# rpoB (DNA-directed RNA polymerase subunit beta), Pseudomonas aeruginosa

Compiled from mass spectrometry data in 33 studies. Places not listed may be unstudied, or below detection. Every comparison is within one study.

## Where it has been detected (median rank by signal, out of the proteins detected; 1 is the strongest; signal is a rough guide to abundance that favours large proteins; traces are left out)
• cultured cells (Pseudomonas aeruginosa with Pseudomonas phage WCHPA-P1); no. 24 of 3400 (1 study)
• cultured cells (Pseudomonas aeruginosa with Pseudomonas phage phiKZ); no. 32 of 3000 (2 studies, 8 to 55)
• cultured cells; no. 34 of 2300 (24 studies, middle half 8 to 72)
• cultured cells (Pseudomonas aeruginosa with Achromobacter xylosoxidans); no. 35 of 840 (1 study)
• intracellular in epithelial cells (Pseudomonas aeruginosa with Homo sapiens); no. 140 of 4200 (1 study)
• pellicle biofilm; no. 480 of 1800 (1 study)

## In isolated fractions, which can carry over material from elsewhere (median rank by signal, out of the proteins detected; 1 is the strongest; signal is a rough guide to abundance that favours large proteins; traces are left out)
• cultured cells, cell surface; no. 6 of 930 (1 study)
• cultured cells, culture medium; no. 9 of 400 (2 studies, 6 to 12)
• cultured cells, polyphosphate granule-enriched pellet; no. 21 of 720 (1 study)
• cultured cells, extracellular vesicles; no. 42 of 1500 (2 studies, 15 to 68)
• cultured cells, soluble fraction; no. 91 of 2200 (1 study)
• cultured cells, culture medium (Pseudomonas aeruginosa with Achromobacter xylosoxidans); no. 49 of 300 (1 study)
• cultured cells, membranes; no. 200 of 3600 (1 study)

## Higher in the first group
• nutrient-replete growth vs 48 h nitrogen starvation, in Pseudomonas aeruginosa UCBPP-PA14 cells in MOPS minimal medium: 3.3x (n=4)

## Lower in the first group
• 6 h vs 1 h of growth, in Pseudomonas aeruginosa PA14 liquid cultures: 1.8x (n=4)
• 10 h vs 1 h of growth, in Pseudomonas aeruginosa PA14 liquid cultures: 2.1x (n=4)